== Effect of isoleucine supplementation on cell metabolites of a Salmonella Typhimurium ridA mutant ==

Isoleucine allosterically inhibits threonine/serine dehydratase IlvA, the enzyme that generates 2-aminoacrylate. Bacteria lacking the deaminase RidA cannot clear this reactive enamine, which damages pyridoxal 5'-phosphate enzymes such as serine hydroxymethyltransferase. A ridA null mutant of Salmonella Typhimurium LT2 was grown 16 h in minimal medium with or without 1 mM L-isoleucine, and cell extracts were compared by proton NMR.

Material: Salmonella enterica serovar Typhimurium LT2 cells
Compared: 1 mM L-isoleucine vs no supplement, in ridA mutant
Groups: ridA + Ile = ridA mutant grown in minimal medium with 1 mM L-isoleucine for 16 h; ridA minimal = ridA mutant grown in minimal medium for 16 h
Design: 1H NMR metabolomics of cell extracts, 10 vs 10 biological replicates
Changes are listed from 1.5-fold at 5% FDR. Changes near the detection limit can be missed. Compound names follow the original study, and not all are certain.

Of 16 compounds compared, 2 were higher and 4 lower in “ridA + Ile” than in “ridA minimal”.

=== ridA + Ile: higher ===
Formic acid; 4.5-fold
Acetic acid; 1.7-fold

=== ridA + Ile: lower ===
Valine; 6.7-fold
Threonine; 2.2-fold
N-Acetylputrescine; 2.2-fold
Glutamine; 2-fold

Isoleucine raises formate about 4.5-fold and lowers valine about 6.7-fold, along with threonine, N-acetylputrescine and glutamine. These are largely the compounds that separate the unsupplemented mutant from wild type, and the supplemented mutant moves toward wild-type values.